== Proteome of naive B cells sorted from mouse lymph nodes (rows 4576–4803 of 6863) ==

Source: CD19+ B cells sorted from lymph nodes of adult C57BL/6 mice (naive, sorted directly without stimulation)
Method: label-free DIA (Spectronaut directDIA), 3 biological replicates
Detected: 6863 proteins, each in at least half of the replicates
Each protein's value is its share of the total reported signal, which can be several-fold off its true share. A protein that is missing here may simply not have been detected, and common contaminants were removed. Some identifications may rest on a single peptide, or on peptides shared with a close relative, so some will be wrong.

4576. Prl7c1 Prolactin-7C1	6 ppm
4577. Nkrf NF-kappa-B-repressing factor	6 ppm
4578. Ireb2 Iron-responsive element-binding protein 2	6 ppm
4579. Supt20h Transcription factor SPT20 homolog	6 ppm
4580. Pias2 E3 SUMO-protein ligase PIAS2	6 ppm
4581. Nadsyn1 Glutamine-dependent NAD(+) synthetase	6 ppm
4582. Clcn7 H(+)/Cl(-) exchange transporter 7	6 ppm
4583. Kansl3 KAT8 regulatory NSL complex subunit 3	6 ppm
4584. Glipr2 Golgi-associated plant pathogenesis-related protein 1	6 ppm
4585. Cdk8 Cyclin-dependent kinase 8	6 ppm
4586. Ess2 Splicing factor ESS-2 homolog	6 ppm
4587. Mrpl53 Large ribosomal subunit protein mL53	6 ppm
4588. S100a13 Protein S100-A13	5.9 ppm
4589. Psmb5 Proteasome subunit beta type-5	5.9 ppm
4590. Prmt9 Protein arginine N-methyltransferase 9	5.9 ppm
4591. Tbc1d10b TBC1 domain family member 10B	5.9 ppm
4592. Mrgbp MRG/MORF4L-binding protein	5.9 ppm
4593. Kat5 Histone acetyltransferase KAT5	5.9 ppm
4594. Osbpl2 Oxysterol-binding protein-related protein 2	5.9 ppm
4595. Cmtm6 CKLF-like MARVEL transmembrane domain-containing protein 6	5.9 ppm
4596. Eri1 3'-5' exoribonuclease 1	5.9 ppm
4597. Pdxp Chronophin	5.9 ppm
4598. Resf1 Retroelement silencing factor 1	5.9 ppm
4599. Tomm40l Mitochondrial import receptor subunit TOM40B	5.9 ppm
4600. Tcf25 Ribosome quality control complex subunit TCF25	5.9 ppm
4601. Ppfia1 B2Ppfia1 protein	5.9 ppm
4602. Naa16 N-alpha-acetyltransferase 16, NatA auxiliary subunit	5.9 ppm
4603. Sigirr Single Ig IL-1-related receptor	5.9 ppm
4604. Ubap1 Ubiquitin-associated protein 1	5.9 ppm
4605. Ezh2 Histone-lysine N-methyltransferase EZH2	5.9 ppm
4606. Brms1 Breast cancer metastasis-suppressor 1 homolog	5.9 ppm
4607. Pgs1 CDP-diacylglycerol--glycerol-3-phosphate 3-phosphatidyltransferase, mitochondrial	5.9 ppm
4608. Mvd Diphosphomevalonate decarboxylase	5.9 ppm
4609. Sco1 Protein SCO1 homolog, mitochondrial	5.9 ppm
4610. Zfp36l1 mRNA decay activator protein ZFP36L1	5.9 ppm
4611. Ptdss1 Phosphatidylserine synthase 1	5.9 ppm
4612. Thg1l Probable tRNA(His) guanylyltransferase	5.9 ppm
4613. Clec16a Protein CLEC16A	5.9 ppm
4614. Dynlrb1 Dynein light chain roadblock-type 1	5.9 ppm
4615. Pex3 Peroxisomal biogenesis factor 3	5.9 ppm
4616. Rnf25 E3 ubiquitin-protein ligase RNF25	5.9 ppm
4617. Pnisr Arginine/serine-rich protein PNISR	5.8 ppm
4618. Stk38l Serine/threonine-protein kinase 38-like	5.8 ppm
4619. Usp38 Ubiquitin carboxyl-terminal hydrolase 38	5.8 ppm
4620. Trmu Mitochondrial tRNA-specific 2-thiouridylase 1	5.8 ppm
4621. Rybp RING1 and YY1-binding protein	5.8 ppm
4622. Cdyl Chromodomain Y-like protein	5.8 ppm
4623. Btrc F-box/WD repeat-containing protein 1A	5.8 ppm
4624. Orc4 Origin recognition complex subunit 4	5.8 ppm
4625. Ehhadh Peroxisomal bifunctional enzyme	5.8 ppm
4626. Cog8 Conserved oligomeric Golgi complex subunit 8	5.8 ppm
4627. Arl6ip4 ADP-ribosylation factor-like protein 6-interacting protein 4	5.8 ppm
4628. Hdac4 Histone deacetylase 4	5.8 ppm
4629. Slc25a51 Mitochondrial nicotinamide adenine dinucleotide transporter SLC25A51	5.8 ppm
4630. Cyb5r4 Cytochrome b5 reductase 4	5.8 ppm
4631. Tex30 Testis-expressed protein 30	5.8 ppm
4632. Rpp25l Ribonuclease P protein subunit p25-like protein	5.8 ppm
4633. Cars2 Probable cysteine--tRNA ligase, mitochondrial	5.8 ppm
4634. St6gal1 Beta-galactoside alpha-2,6-sialyltransferase 1	5.8 ppm
4635. Mrpl20 Large ribosomal subunit protein bL20m	5.7 ppm
4636. Foxk2 Forkhead box protein K2	5.7 ppm
4637. Tmem192 Transmembrane protein 192	5.7 ppm
4638. Ptpn12 Tyrosine-protein phosphatase non-receptor type 12	5.7 ppm
4639. Polr1d DNA-directed RNA polymerases I and III subunit RPAC2	5.7 ppm
4640. Mrps21 Small ribosomal subunit protein bS21m	5.7 ppm
4641. Mrpl27 Large ribosomal subunit protein bL27m	5.7 ppm
4642. Rnf7 RING-box protein 2	5.7 ppm
4643. Nudt14 Uridine diphosphate glucose pyrophosphatase NUDT14	5.7 ppm
4644. Galnt2 Polypeptide N-acetylgalactosaminyltransferase 2	5.7 ppm
4645. Cep152 Centrosomal protein of 152 kDa	5.7 ppm
4646. Rnf169 E3 ubiquitin-protein ligase RNF169	5.7 ppm
4647. Cnot8 CCR4-NOT transcription complex subunit 8	5.7 ppm
4648. Tkfc Triokinase/FMN cyclase	5.7 ppm
4649. Ppt1 Palmitoyl-protein thioesterase 1	5.7 ppm
4650. Eif4e2 Eukaryotic translation initiation factor 4E type 2	5.7 ppm
4651. Alcam CD166 antigen	5.7 ppm
4652. Mprip Myosin phosphatase Rho-interacting protein	5.7 ppm
4653. Pten Phosphatidylinositol 3,4,5-trisphosphate 3-phosphatase and dual-specificity protein phosphatase PTEN	5.7 ppm
4654. Bicd2 Protein bicaudal D homolog 2	5.7 ppm
4655. Pctp Phosphatidylcholine transfer protein	5.7 ppm
4656. Mrpl17 Large ribosomal subunit protein bL17m	5.7 ppm
4657. Fiz1 Flt3-interacting zinc finger protein 1	5.7 ppm
4658. Dusp12 Dual specificity protein phosphatase 12	5.7 ppm
4659. Pgghg Protein-glucosylgalactosylhydroxylysine glucosidase	5.7 ppm
4660. Zfand6 AN1-type zinc finger protein 6	5.7 ppm
4661. Lcmt1 A2Leucine carboxyl methyltransferase 1	5.7 ppm
4662. Zdhhc20 Palmitoyltransferase ZDHHC20	5.7 ppm
4663. Coq7 NADPH-dependent 3-demethoxyubiquinone 3-hydroxylase, mitochondrial	5.6 ppm
4664. Hmces Abasic site processing protein HMCES	5.6 ppm
4665. Serpinb6 Serpin B6	5.6 ppm
4666. Yif1b Protein YIF1B	5.6 ppm
4667. Pde6d Retinal rod rhodopsin-sensitive cGMP 3',5'-cyclic phosphodiesterase subunit delta	5.6 ppm
4668. Wdfy2 WD repeat and FYVE domain-containing protein 2	5.6 ppm
4669. Depdc5 GATOR1 complex protein DEPDC5	5.6 ppm
4670. Taf8 Transcription initiation factor TFIID subunit 8	5.6 ppm
4671. Mad2l1bp MAD2L1-binding protein	5.6 ppm
4672. Asf1a Histone chaperone ASF1A	5.6 ppm
4673. Eri3 ERI1 exoribonuclease 3	5.6 ppm
4674. Zfp41 Zinc finger protein 41	5.6 ppm
4675. Tomm7 Mitochondrial import receptor subunit TOM7 homolog	5.6 ppm
4676. Zyg11b Protein zyg-11 homolog B	5.6 ppm
4677. Pacc1 Proton-activated chloride channel	5.6 ppm
4678. Aldh3b1 Aldehyde dehydrogenase family 3 member B1	5.6 ppm
4679. Ankrd17 Ankyrin repeat domain-containing protein 17	5.6 ppm
4680. P10404 MLV-related proviral Env polyprotein	5.6 ppm
4681. Bloc1s3 Biogenesis of lysosome-related organelles complex 1 subunit 3	5.6 ppm
4682. Klc2 Kinesin light chain 2	5.6 ppm
4683. Mrpl50 Large ribosomal subunit protein mL50	5.6 ppm
4684. Gid8 Glucose-induced degradation protein 8 homolog	5.6 ppm
4685. Sap30 Histone deacetylase complex subunit SAP30	5.6 ppm
4686. Thbs4 Thrombospondin-4	5.6 ppm
4687. Myof Myoferlin	5.6 ppm
4688. Nars2 Asparaginyl-tRNA synthetase	5.6 ppm
4689. Ercc1 DNA excision repair protein ERCC-1	5.5 ppm
4690. Rhbdf2 Inactive rhomboid protein 2	5.5 ppm
4691. Trit1 tRNA dimethylallyltransferase	5.5 ppm
4692. Med8 Mediator of RNA polymerase II transcription subunit 8	5.5 ppm
4693. Agpat4 1-acyl-sn-glycerol-3-phosphate acyltransferase delta	5.5 ppm
4694. Map3k7 Mitogen-activated protein kinase kinase kinase 7	5.5 ppm
4695. Gimap6 GTPase IMAP family member 6	5.5 ppm
4696. Cfap36 Cilia- and flagella-associated protein 36	5.5 ppm
4697. Taf3 Transcription initiation factor TFIID subunit 3	5.5 ppm
4698. Tmbim6 Bax inhibitor 1	5.5 ppm
4699. Coq3 Ubiquinone biosynthesis O-methyltransferase, mitochondrial	5.5 ppm
4700. Gaa Lysosomal alpha-glucosidase	5.5 ppm
4701. Szt2 KICSTOR complex protein SZT2	5.5 ppm
4702. Msantd2 Myb/SANT-like DNA-binding domain-containing protein 2	5.5 ppm
4703. Abcd3 ATP-binding cassette sub-family D member 3	5.5 ppm
4704. Tsen54 tRNA-splicing endonuclease subunit Sen54	5.5 ppm
4705. Alg11 GDP-Man:Man(3)GlcNAc(2)-PP-Dol alpha-1,2-mannosyltransferase	5.5 ppm
4706. Tnip1 TNFAIP3-interacting protein 1	5.5 ppm
4707. Rnf126 E3 ubiquitin-protein ligase RNF126	5.5 ppm
4708. Slc4a7 Sodium bicarbonate cotransporter 3	5.5 ppm
4709. Plcg1 1-phosphatidylinositol 4,5-bisphosphate phosphodiesterase gamma-1	5.5 ppm
4710. Tnip2 TNFAIP3-interacting protein 2	5.5 ppm
4711. Plbd2 Putative phospholipase B-like 2	5.5 ppm
4712. Dnajc19 Mitochondrial import inner membrane translocase subunit TIM14	5.4 ppm
4713. Slc25a53 A2Solute carrier family 25, member 53	5.4 ppm
4714. Msto1 Protein misato homolog 1	5.4 ppm
4715. Gosr1 Golgi SNAP receptor complex member 1	5.4 ppm
4716. Amy1 Alpha-amylase 1	5.4 ppm
4717. Taf10 Transcription initiation factor TFIID subunit 10	5.4 ppm
4718. Cdc123 Translation initiation factor eIF2 assembly protein	5.4 ppm
4719. Slc2a1 Solute carrier family 2, facilitated glucose transporter member 1	5.4 ppm
4720. Arhgef11 E9Q0Rho guanine nucleotide exchange factor (GEF) 11	5.4 ppm
4721. Brwd3 Bromodomain and WD repeat-containing protein 3	5.4 ppm
4722. Rnf214 RING finger protein 214	5.4 ppm
4723. Jakmip1 Janus kinase and microtubule-interacting protein 1	5.4 ppm
4724. Wbp4 WW domain-binding protein 4	5.4 ppm
4725. Nin Ninein	5.4 ppm
4726. Hbs1l HBS1-like protein	5.4 ppm
4727. Amacr Alpha-methylacyl-CoA racemase	5.4 ppm
4728. Q9CWU4 UPF0690 protein C1orf52 homolog	5.4 ppm
4729. L3mbtl3 Lethal(3)malignant brain tumor-like protein 3	5.4 ppm
4730. Polr3e DNA-directed RNA polymerase III subunit RPC5	5.4 ppm
4731. Aagab Alpha- and gamma-adaptin-binding protein p34	5.4 ppm
4732. Ndufa1 NADH dehydrogenase [ubiquinone] 1 alpha subcomplex subunit 1	5.4 ppm
4733. Fam20b Glycosaminoglycan xylosylkinase	5.3 ppm
4734. Lmf1 Lipase maturation factor 1	5.3 ppm
4735. Prmt6 Protein arginine N-methyltransferase 6	5.3 ppm
4736. Stau1 Double-stranded RNA-binding protein Staufen homolog 1	5.3 ppm
4737. Orc5 Origin recognition complex subunit 5	5.3 ppm
4738. Stx16 Syntaxin-16	5.3 ppm
4739. Rbks Ribokinase	5.3 ppm
4740. Ube2g2 Ubiquitin-conjugating enzyme E2 G2	5.3 ppm
4741. Trmt10a tRNA methyltransferase 10 homolog A	5.3 ppm
4742. Ugdh UDP-glucose 6-dehydrogenase	5.3 ppm
4743. Mrps11 Small ribosomal subunit protein uS11m	5.3 ppm
4744. Dennd2d DENN domain-containing protein 2D	5.3 ppm
4745. Uap1 UDP-N-acetylhexosamine pyrophosphorylase	5.3 ppm
4746. Phc3 Polyhomeotic-like protein 3	5.3 ppm
4747. Hdac6 Protein deacetylase HDAC6	5.3 ppm
4748. Med20 Mediator of RNA polymerase II transcription subunit 20	5.3 ppm
4749. Cxxc5 CXXC-type zinc finger protein 5	5.3 ppm
4750. Il21r Interleukin-21 receptor	5.3 ppm
4751. Stk11 Serine/threonine-protein kinase STK11	5.3 ppm
4752. Nf2 Merlin	5.3 ppm
4753. Lin7c Protein lin-7 homolog C	5.3 ppm
4754. Cep41 Centrosomal protein of 41 kDa	5.3 ppm
4755. E2f4 Transcription factor E2F4	5.3 ppm
4756. Cracdl E9Q3Capping protein inhibiting regulator of actin like	5.3 ppm
4757. Ttyh3 Protein tweety homolog 3	5.3 ppm
4758. Mindy2 Ubiquitin carboxyl-terminal hydrolase MINDY-2	5.3 ppm
4759. Traf1 TNF receptor-associated factor 1	5.2 ppm
4760. Comtd1 Catechol O-methyltransferase domain-containing protein 1	5.2 ppm
4761. Zfpl1 Zinc finger protein-like 1	5.2 ppm
4762. Cdc34 Ubiquitin-conjugating enzyme E2 R1	5.2 ppm
4763. Wdr45 WD repeat domain phosphoinositide-interacting protein 4	5.2 ppm
4764. Tbc1d22a TBC1 domain family member 22A	5.2 ppm
4765. Zfc3h1 B2Zinc finger, C3H1-type containing	5.2 ppm
4766. Atp11b Phospholipid-transporting ATPase IF	5.2 ppm
4767. Dpm3 Dolichol-phosphate mannosyltransferase subunit 3	5.2 ppm
4768. Anks1a Ankyrin repeat and SAM domain-containing protein 1A	5.2 ppm
4769. Rras Ras-related protein R-Ras	5.2 ppm
4770. Trafd1 TRAF-type zinc finger domain-containing protein 1	5.2 ppm
4771. Smad4 Mothers against decapentaplegic homolog 4	5.2 ppm
4772. Adissp Adipose-secreted signaling protein	5.2 ppm
4773. Slc12a9 Solute carrier family 12 member 9	5.2 ppm
4774. Gadd45gip1 Large ribosomal subunit protein mL64	5.2 ppm
4775. Rint1 RAD50-interacting protein 1	5.2 ppm
4776. Phf10 PHD finger protein 10	5.2 ppm
4777. Flot1 Flotillin-1	5.2 ppm
4778. Rnf14 E3 ubiquitin-protein ligase RNF14	5.1 ppm
4779. Mitd1 MIT domain-containing protein 1	5.1 ppm
4780. Med13 Mediator of RNA polymerase II transcription subunit 13	5.1 ppm
4781. Prim2 DNA primase large subunit	5.1 ppm
4782. B4galt1 Beta-1,4-galactosyltransferase 1	5.1 ppm
4783. Tmem19 Transmembrane protein 19	5.1 ppm
4784. Med25 Mediator of RNA polymerase II transcription subunit 25	5.1 ppm
4785. Cox20 Cytochrome c oxidase assembly protein COX20, mitochondrial	5.1 ppm
4786. Scarb2 Lysosome membrane protein 2	5.1 ppm
4787. Hmgxb4 Q80HMG box domain containing 4	5.1 ppm
4788. Ing3 Inhibitor of growth protein 3	5.1 ppm
4789. Rraga Ras-related GTP-binding protein A	5.1 ppm
4790. Fastkd2 FAST kinase domain-containing protein 2, mitochondrial	5.1 ppm
4791. Map3k2 Mitogen-activated protein kinase kinase kinase 2	5.1 ppm
4792. Mbd4 Methyl-CpG-binding domain protein 4	5.1 ppm
4793. Gpat3 Glycerol-3-phosphate acyltransferase 3	5.1 ppm
4794. Rpusd4 Pseudouridylate synthase RPUSD4, mitochondrial	5.1 ppm
4795. Znf511 Zinc finger protein 511	5.1 ppm
4796. Haus1 HAUS augmin-like complex subunit 1	5.1 ppm
4797. Slfn2 Schlafen family member 2	5 ppm
4798. Commd8 COMM domain-containing protein 8	5 ppm
4799. P04945 Ig kappa chain V-VI region NQ2-6.1	5 ppm
4800. Polr1h DNA-directed RNA polymerase I subunit RPA12	5 ppm
4801. Rai1 Retinoic acid-induced protein 1	5 ppm
4802. Trim12a Tripartite motif-containing protein 12A	5 ppm
4803. Mmab Corrinoid adenosyltransferase MMAB	5 ppm